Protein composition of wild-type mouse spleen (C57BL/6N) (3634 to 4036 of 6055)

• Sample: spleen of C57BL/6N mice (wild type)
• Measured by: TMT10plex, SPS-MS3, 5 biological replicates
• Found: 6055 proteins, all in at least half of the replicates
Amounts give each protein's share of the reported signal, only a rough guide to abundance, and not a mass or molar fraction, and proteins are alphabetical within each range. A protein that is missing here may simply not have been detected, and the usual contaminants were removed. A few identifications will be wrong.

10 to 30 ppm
gene name,name
2310022A10Rik,Uncharacterized protein C19orf47 homolog
Abcb1a,ATP-dependent translocase ABCB1
Abracl,Costars family protein ABRACL
Actr10,Actin-related protein 10
Adgre1,Adhesion G protein-coupled receptor E1
Aff1,AF4/FMR2 family member 1
Agap3,"Arf-GAP with GTPase, ANK repeat and PH domain-containing protein 3"
Agk,"Acylglycerol kinase, mitochondrial"
Ago1,Protein argonaute-1
Ahcyl2,Putative adenosylhomocysteinase 3
Aim2,Interferon-inducible protein AIM2
Angpt1,Angiopoietin-1
Ankrd11,Ankyrin repeat domain-containing protein 11
Ankrd13a,Ankyrin repeat domain-containing protein 13A
Apaf1,Apoptotic protease-activating factor 1
Apoc3,Apolipoprotein C-III
Arb2a,Cotranscriptional regulator ARB2A
Arfgef2,Brefeldin A-inhibited guanine nucleotide-exchange protein 2
Arhgap12,Rho GTPase-activating protein 12
Arhgap23,Rho GTPase-activating protein 23
Arid3a,AT-rich interactive domain-containing protein 3A
Ascc3,Activating signal cointegrator 1 complex subunit 3
Atp6v0d1,V-type proton ATPase subunit d 1
Atxn1l,Ataxin-1-like
Aup1,Lipid droplet-regulating VLDL assembly factor AUP1
B4galnt1,"Beta-1,4 N-acetylgalactosaminyltransferase 1"
Babam1,BRISC and BRCA1-A complex member 1
Bbx,HMG box transcription factor BBX
Bcar3,Breast cancer anti-estrogen resistance protein 3 homolog
Bicra,BRD4-interacting chromatin-remodeling complex-associated protein
Bloc1s5,Biogenesis of lysosome-related organelles complex 1 subunit 5
Bnip1,Vesicle transport protein SEC20
Borcs5,BLOC-1-related complex subunit 5
Borcs7,BLOC-1-related complex subunit 7
Brd1,Bromodomain-containing protein 1
Brf1,Transcription factor IIIB 90 kDa subunit
C1qc,Complement C1q subcomponent subunit C
C2cd5,C2 domain-containing protein 5
C5,Complement C5
C8a,Complement component C8 alpha chain
Cab39l,Calcium-binding protein 39-like
Cabin1,Calcineurin-binding protein cabin-1
Camk1,Calcium/calmodulin-dependent protein kinase type 1
Carmil2,"Capping protein, Arp2/3 and myosin-I linker protein 2"
Cbll1,E3 ubiquitin-protein ligase Hakai
Cbx4,E3 SUMO-protein ligase CBX4
Cbx8,Chromobox protein homolog 8
Ccdc117,Coiled-coil domain-containing protein 117
Ccdc127,Coiled-coil domain-containing protein 127
Cdk1,Cyclin-dependent kinase 1
Cdk6,Cyclin-dependent kinase 6
Cdk9,Cyclin-dependent kinase 9
Cdyl,Chromodomain Y-like protein
Cebpb,CCAAT/enhancer-binding protein beta
Cfhr2,Complement factor H-related 2
Chlsn,Cholesin
Chrac1,Chromatin accessibility complex protein 1
Cilp2,Cartilage intermediate layer protein 2
Ciz1,CDKN1A interacting zinc finger protein 1
Clasp1,CLIP-associating protein 1
Clp1,Polyribonucleotide 5'-hydroxyl-kinase Clp1
Cmss1,Protein CMSS1
Cog2,Conserved oligomeric Golgi complex subunit 2
Cog5,Conserved oligomeric Golgi complex subunit 5
Commd3,COMM domain-containing protein 3
Commd7,COMM domain-containing protein 7
Copz1,Coatomer subunit zeta-1
Cox17,Cytochrome c oxidase copper chaperone
Crtc2,CREB-regulated transcription coactivator 2
Cwc25,Pre-mRNA-splicing factor CWC25 homolog
Cyth4,Cytohesin-4
D17h6s53e,Uncharacterized protein C6orf47 homolog
Dab2,Disabled homolog 2
Dap3,Small ribosomal subunit protein mS29
Dcaf7,DDB1- and CUL4-associated factor 7
Ddx59,Probable ATP-dependent RNA helicase DDX59
Dennd1a,DENN domain-containing protein 1A
Dennd1b,DENN domain-containing protein 1B
Dera,Deoxyribose-phosphate aldolase
Dnajc10,DnaJ homolog subfamily C member 10
Dnajc15,DnaJ homolog subfamily C member 15
Dnmt3a,DNA (cytosine-5)-methyltransferase 3A
Dock1,Dedicator of cytokinesis protein 1
Dtd1,D-aminoacyl-tRNA deacylase 1
E2f4,Transcription factor E2F4
Ear2,Eosinophil cationic protein 2
Ecsit,"Evolutionarily conserved signaling intermediate in Toll pathway, mitochondrial"
Eed,Polycomb protein EED
Efr3a,Protein EFR3 homolog A
Ehmt2,Histone-lysine N-methyltransferase EHMT2
Eif2ak1,Eukaryotic translation initiation factor 2-alpha kinase 1
Eif2b2,Translation initiation factor eIF2B subunit beta
Eif4e3,Eukaryotic translation initiation factor 4E type 3
Elane,Neutrophil elastase
Elf4,ETS-related transcription factor Elf-4
Elmo2,Engulfment and cell motility protein 2
Elp4,Elongator complex protein 4
Emc1,ER membrane protein complex subunit 1
Emsy,BRCA2-interacting transcriptional repressor EMSY
Epb41l1,Band 4.1-like protein 1
Ercc6l,DNA excision repair protein ERCC-6-like
Eri1,3'-5' exoribonuclease 1
Ess2,Splicing factor ESS-2 homolog
Etv6,Transcription factor ETV6
Evi2a,Protein EVI2A
Evi2b,Protein EVI2B
Exoc2,Exocyst complex component 2
Exosc8,Exosome complex component RRP43
Ezh1,Histone-lysine N-methyltransferase EZH1
F10,Coagulation factor X
Fabp7,"Fatty acid-binding protein, brain"
Fam151a,Protein FAM151A
Fam76b,Protein FAM76B
Fbxo42,F-box only protein 42
Fcgr1,High affinity immunoglobulin gamma Fc receptor I
Fcgr2,Low affinity immunoglobulin gamma Fc region receptor II
Fdx2,"Ferredoxin-2, mitochondrial"
Fer,Tyrosine-protein kinase Fer
Fgf2,Fibroblast growth factor 2
Fhl3,Four and a half LIM domains protein 3
Fkbpl,FK506-binding protein-like
Fryl,FRY like transcription coactivator
Fsaf1,40S small subunit processome assembly factor 1
Fto,Alpha-ketoglutarate-dependent dioxygenase FTO
Gabarapl2,Gamma-aminobutyric acid receptor-associated protein-like 2
Gdap2,Ganglioside-induced differentiation-associated protein 2
Gins3,DNA replication complex GINS protein PSF3
Gmeb2,Glucocorticoid modulatory element-binding protein 2
Gnaq,Guanine nucleotide-binding protein G(q) subunit alpha
Gnb4,Guanine nucleotide-binding protein subunit beta-4
Gne,Bifunctional UDP-N-acetylglucosamine 2-epimerase/N-acetylmannosamine kinase
Gosr1,Golgi SNAP receptor complex member 1
Gpatch11,G patch domain-containing protein 11
Gpbp1,Vasculin
Grwd1,Glutamate-rich WD repeat-containing protein 1
Gtf2a2,Transcription initiation factor IIA subunit 2
Gtf3c5,General transcription factor 3C polypeptide 5
Gtpbp3,"5-taurinomethyluridine-[tRNA] synthase subunit GTPB3, mitochondrial"
H2-Ob,Beta-2-microglobulin
Hdhd5,Haloacid dehalogenase-like hydrolase domain-containing 5
Hltf,Helicase-like transcription factor
Hspbp1,Hsp70-binding protein 1
Htra2,"Serine protease HTRA2, mitochondrial"
Ibtk,Inhibitor of Bruton tyrosine kinase
Idnk,Probable gluconokinase
Ifi30,Gamma-interferon-inducible lysosomal thiol reductase
Ifngr1,Interferon gamma receptor 1
Ighv10-1,Immunoglobulin heavy variable 10-1
Ikbip,Inhibitor of nuclear factor kappa-B kinase-interacting protein
Il6st,Interleukin-6 receptor subunit beta
Ing3,Inhibitor of growth protein 3
Ing4,Inhibitor of growth protein 4
Ing5,Inhibitor of growth protein 5
Ino80c,INO80 complex subunit C
Inpp5b,"Type II inositol 1,4,5-trisphosphate 5-phosphatase"
Ipo9,Importin-9
Irf2bp1,Interferon regulatory factor 2-binding protein 1
Irgm1,Immunity-related GTPase family M protein 1
Itgb4,Integrin beta-4
Itgb5,Integrin beta-5
Itpr2,"Inositol 1,4,5-trisphosphate-gated calcium channel ITPR2"
Itpr3,"Inositol 1,4,5-trisphosphate-gated calcium channel ITPR3"
Jakmip1,Janus kinase and microtubule-interacting protein 1
Junb,Transcription factor JunB
Kat6a,Histone acetyltransferase KAT6A
Kctd12b,Potassium channel tetramerisation domain containing 12b
Kdm2a,Lysine-specific demethylase 2A
Kif11,Kinesin-like protein KIF11
Kif1c,Kinesin-like protein KIF1C
Kmt5a,N-lysine methyltransferase KMT5A
Ldah,Lipid droplet-associated hydrolase
Ldlrap1,Low density lipoprotein receptor adapter protein 1
Lifr,Leukemia inhibitory factor receptor
Lin54,Protein lin-54 homolog
Lrrc20,Leucine-rich repeat-containing protein 20
Lrrc45,Leucine-rich repeat-containing protein 45
Lxn,Latexin
Maea,E3 ubiquitin-protein transferase MAEA
Map1lc3b,Microtubule-associated protein 1 light chain 3 beta
Map3k7,Mitogen-activated protein kinase kinase kinase 7
Map4k2,Mitogen-activated protein kinase kinase kinase kinase 2
Marco,Macrophage receptor MARCO
Mcat,"Malonyl-CoA-acyl carrier protein transacylase, mitochondrial"
Mcl1,Induced myeloid leukemia cell differentiation protein Mcl-1 homolog
Mdm1,Nuclear protein MDM1
Meaf6,Chromatin modification-related protein MEAF6
Med15,Mediator of RNA polymerase II transcription subunit 15
Med17,Mediator of RNA polymerase II transcription subunit 17
Med22,Mediator of RNA polymerase II transcription subunit 22
Mepce,7SK snRNA methylphosphate capping enzyme
Mettl13,eEF1A lysine and N-terminal methyltransferase
Micall1,MICAL-like protein 1
Mier1,Mesoderm induction early response protein 1
Mmrn2,Multimerin-2
Mocs2,Molybdopterin synthase sulfur carrier subunit
Mpig6b,Megakaryocyte and platelet inhibitory receptor G6b
Mrpl17,Large ribosomal subunit protein bL17m
Mrpl21,Large ribosomal subunit protein bL21m
Mrpl22,Large ribosomal subunit protein uL22m
Mrpl3,Large ribosomal subunit protein uL3m
Mrpl4,Large ribosomal subunit protein uL4m
Mrps14,Small ribosomal subunit protein uS14m
Mrtfb,Myocardin-related transcription factor B
Mtif3,"Translation initiation factor IF-3, mitochondrial"
Mtmr1,Phosphatidylinositol-3-phosphate phosphatase MTMR1
Mtmr6,"Phosphatidylinositol-3,5-bisphosphate 3-phosphatase MTMR6"
Myl12a,"Myosin, light chain 12A, regulatory, non-sarcomeric"
Myo1d,Unconventional myosin-Id
Naa40,N-alpha-acetyltransferase 40
Nabp2,SOSS complex subunit B1
Nadk,NAD kinase
Naglu,Alpha-N-acetylglucosaminidase
Napsa,Napsin-A
Ncoa6,Nuclear receptor coactivator 6
Ncoa7,Nuclear receptor coactivator 7
Ncstn,Nicastrin
Ndufaf7,"Protein arginine methyltransferase NDUFAF7, mitochondrial"
Nedd4l,E3 ubiquitin-protein ligase NEDD4-like
Nepro,Nucleolus and neural progenitor protein
Neu1,Sialidase-1
Noc2l,Nucleolar complex protein 2 homolog
Nr2c2,Nuclear receptor subfamily 2 group C member 2
Nrbf2,Nuclear receptor-binding factor 2
Nsmce3,Non-structural maintenance of chromosomes element 3 homolog
Nt5c2,Cytosolic purine 5'-nucleotidase
Nubpl,Iron-sulfur cluster transfer protein NUBPL
Nudcd3,NudC domain-containing protein 3
Nudt3,Diphosphoinositol polyphosphate phosphohydrolase 1
Nudt4,Diphosphoinositol polyphosphate phosphohydrolase 2
Nup205,Nucleoporin 205
Osbpl8,Oxysterol-binding protein-related protein 8
Otud6b,Deubiquitinase OTUD6B
Pacs2,Phosphofurin acidic cluster sorting protein 2
Padi4,Protein-arginine deiminase type-4
Pafah1b2,Platelet-activating factor acetylhydrolase IB subunit alpha2
Pak1ip1,p21-activated protein kinase-interacting protein 1
Palm,Paralemmin-1
Parg,Poly(ADP-ribose) glycohydrolase
Paxbp1,PAX3- and PAX7-binding protein 1
Pclaf,PCNA-associated factor
Pdgfrb,Platelet-derived growth factor receptor beta
Pdrg1,p53 and DNA damage-regulated protein 1
Pex14,Peroxisomal membrane protein PEX14
Pex5,Peroxisomal targeting signal 1 receptor
Pfkfb3,"6-phosphofructo-2-kinase/fructose-2,6-biphosphatase 3"
Phldb1,Pleckstrin homology-like domain family B member 1
Phrf1,PHD and RING finger domain-containing protein 1
Pin1,Peptidyl-prolyl cis-trans isomerase NIMA-interacting 1
Pip5k1c,Phosphatidylinositol 4-phosphate 5-kinase type-1 gamma
Pithd1,PITH domain-containing protein 1
Pitpnm1,Membrane-associated phosphatidylinositol transfer protein 1
Plod1,"Procollagen-lysine,2-oxoglutarate 5-dioxygenase 1"
Poglut3,Protein O-glucosyltransferase 3
Polr1a,DNA-directed RNA polymerase I subunit RPA1
Polr2i,DNA-directed RNA polymerase II subunit RPB9
Polr2m,DNA-directed RNA polymerase II subunit GRINL1A
Pon1,Serum paraoxonase/arylesterase 1
Pop1,"Processing of precursor 1, ribonuclease P/MRP family, (S. cerevisiae)"
Ppm1h,Protein phosphatase 1H
Ppp1r14a,Protein phosphatase 1 regulatory subunit 14A
Ppp2r1b,Serine/threonine-protein phosphatase 2A 65 kDa regulatory subunit A beta isoform
Ppp3cb,Serine/threonine-protein phosphatase 2B catalytic subunit beta isoform
Prdm2,PR domain zinc finger protein 2
Prkag1,5'-AMP-activated protein kinase subunit gamma-1
Psmb6,Proteasome subunit beta type-6
Ptcd3,Small ribosomal subunit protein mS39
Ptgr3,Prostaglandin reductase-3
Ptpn2,Tyrosine-protein phosphatase non-receptor type
Ptpn7,Tyrosine-protein phosphatase non-receptor type 7
Ptpn9,Tyrosine-protein phosphatase non-receptor type 9
Pvalb,Parvalbumin alpha
Pwp1,Periodic tryptophan protein 1 homolog
Pxdn,Peroxidasin homolog
Q9CRW3,UPF0538 protein C2orf76 homolog
R3hdm1,R3H domain containing 1
Rab32,Ras-related protein Rab-32
Rab9a,Ras-related protein Rab-9A
Rabggta,Geranylgeranyl transferase type-2 subunit alpha
Rai1,Retinoic acid-induced protein 1
Ralb,Ras-related protein Ral-B
Ralgapa1,Ral GTPase-activating protein subunit alpha-1
Ralgapb,Ral GTPase-activating protein subunit beta
Ralgps2,Ras-specific guanine nucleotide-releasing factor RalGPS2
Rassf4,Ras association domain-containing protein 4
Rassf5,Ras association domain-containing protein 5
Rbm34,RNA-binding protein 34
Rcl1,RNA 3'-terminal phosphate cyclase-like protein
Rgs19,Regulator of G-protein signaling 19
Rhob,Rho-related GTP-binding protein RhoB
Rin3,Ras and Rab interactor 3
Rnasel,2-5A-dependent ribonuclease
Rnaset2b/Rnaset2a,Ribonuclease T2-B
Rnpc3,RNA-binding region-containing protein 3
Rps6kb1,Ribosomal protein S6 kinase beta-1
Rragc/Rragd,Ras-related GTP-binding protein C
Rsbn1l,Round spermatid basic protein 1-like
Rwdd1,RWD domain-containing protein 1
Rxra,Retinoic acid receptor RXR-alpha
Scamp1,Secretory carrier-associated membrane protein 1
Scfd2,Sec1 family domain-containing protein 2
Scnm1,Sodium channel modifier 1
Sdc4,Syndecan-4
Sdhaf2,"Succinate dehydrogenase assembly factor 2, mitochondrial"
Sec11c,Signal peptidase complex catalytic subunit SEC11C
Sec24b,"SEC24 homolog B, COPII coat complex component"
Secisbp2l,Selenocysteine insertion sequence-binding protein 2-like
Sema4b,Semaphorin-4B
Sepsecs,O-phosphoseryl-tRNA(Sec) selenium transferase
Serpinf1,Pigment epithelium-derived factor
Sidt2,SID1 transmembrane family member 2
Sin3b,Paired amphipathic helix protein Sin3b
Slamf1,Signaling lymphocytic activation molecule
Slc25a24,Mitochondrial adenyl nucleotide antiporter SLC25A24
Slc27a4,Long-chain fatty acid transport protein 4
Slc9a1,Sodium/hydrogen exchanger 1
Smad4,Mothers against decapentaplegic homolog 4
Smad5,Mothers against decapentaplegic homolog 5
Smarcal1,SWI/SNF-related matrix-associated actin-dependent regulator of chromatin subfamily A-like protein 1
Smarcd1,SWI/SNF-related matrix-associated actin-dependent regulator of chromatin subfamily D member 1
Smcr8,Guanine nucleotide exchange protein SMCR8
Smim20,Small integral membrane protein 20
Snx17,Sorting nexin-17
Snx20,Sorting nexin-20
Sp1,Transcription factor Sp1
Spata6,Spermatogenesis-associated protein 6
Ssh1,Protein phosphatase Slingshot homolog 1
Ssr1,Translocon-associated protein subunit alpha
Stambpl1,AMSH-like protease
Star,"Steroidogenic acute regulatory protein, mitochondrial"
Stat4,Signal transducer and activator of transcription 4
Stk25,Serine/threonine-protein kinase 25
Strip1,Striatin-interacting protein 1
Stx2,Syntaxin-2
Suds3,Sin3 histone deacetylase corepressor complex component SDS3
Tab1,TGF-beta-activated kinase 1 and MAP3K7-binding protein 1
Tab2,TGF-beta-activated kinase 1 and MAP3K7-binding protein 2
Tacc3,Transforming acidic coiled-coil-containing protein 3
Tapbpl,Tapasin-related protein
Tars3,"Threonine--tRNA ligase 2, cytoplasmic"
Tasor,Protein TASOR
Tax1bp3,Tax1-binding protein 3
Tbc1d22a,TBC1 domain family member 22A
Tbck,TBC domain-containing protein kinase-like protein
Tbl1x,F-box-like/WD repeat-containing protein TBL1X
Tceal3/Tceal5,Transcription elongation factor A protein-like 3
Tcf12,Transcription factor 12
Timm29,Mitochondrial import inner membrane translocase subunit Tim29
Tmed8,Protein TMED8
Tmem263,Transmembrane protein 263
Tmem43,Transmembrane protein 43
Tmem9/Tmem9b,Proton-transporting V-type ATPase complex assembly regulator TMEM9
Tnrc18,Trinucleotide repeat-containing gene 18 protein
Toe1,Target of EGR1 protein 1
Tomm22,Mitochondrial import receptor subunit TOM22 homolog
Top3b,DNA topoisomerase 3-beta-1
Tor1a,Torsin-1A
Tpst2,Protein-tyrosine sulfotransferase 2
Traf5,TNF receptor-associated factor 5
Triap1,TP53-regulated inhibitor of apoptosis 1
Trim21,E3 ubiquitin-protein ligase TRIM21
Trim32,E3 ubiquitin-protein ligase TRIM32
Trmt10a,tRNA methyltransferase 10 homolog A
Trmt10c,tRNA methyltransferase 10 homolog C
Trmt5,tRNA (guanine(37)-N(1))-methyltransferase
Trmt6,tRNA (adenine(58)-N(1))-methyltransferase non-catalytic subunit TRM6
Tssc4,U5 small nuclear ribonucleoprotein TSSC4
Ttc4,Tetratricopeptide repeat protein 4
Ttpal,Alpha-tocopherol transfer protein-like
Tubb6,Tubulin beta-6 chain
Tubgcp2,Gamma-tubulin complex component 2
Tubgcp3,Gamma-tubulin complex component 3
Uap1,UDP-N-acetylhexosamine pyrophosphorylase
Ube2j1,Ubiquitin-conjugating enzyme E2 J1
Uimc1,BRCA1-A complex subunit RAP80
Use1,Vesicle transport protein USE1
Usp48,Ubiquitin carboxyl-terminal hydrolase 48
Vamp4,Vesicle-associated membrane protein 4
Vav3,Guanine nucleotide exchange factor VAV3
Vps13a,Intermembrane lipid transfer protein VPS13A
Vps13d,Vacuolar protein sorting 13D
Vps33a,Vacuolar protein sorting-associated protein 33A
Vps35,Vacuolar protein sorting-associated protein 35
Vps41,Vacuolar protein sorting-associated protein 41 homolog
Vps53,Vacuolar protein sorting-associated protein 53 homolog
Vrk2,Serine/threonine-protein kinase VRK2
Vsir,V-type immunoglobulin domain-containing suppressor of T-cell activation
Washc3,WASH complex subunit 3
Wdr26,WD repeat-containing protein 26
Wdr81,WD repeat-containing protein 81
Xrcc1,DNA repair protein XRCC1
Ybx3,Y-box-binding protein 3
Ypel5,Protein yippee-like 5
Ythdc2,3'-5' RNA helicase YTHDC2
Zc2hc1a,Zinc finger C2HC domain-containing protein 1A
Zc3h3,Zinc finger CCCH domain-containing protein 3
Zcchc17,Zinc finger CCHC domain-containing protein 17
Zeb1,Zinc finger E-box-binding homeobox 1
Zeb2,Zinc finger E-box-binding homeobox 2
Zfp36l1,mRNA decay activator protein ZFP36L1
Zfp36l2,mRNA decay activator protein ZFP36L2
Zfp62,Zinc finger protein 62
Zmpste24,CAAX prenyl protease 1 homolog
Zmynd11,Zinc finger MYND domain-containing protein 11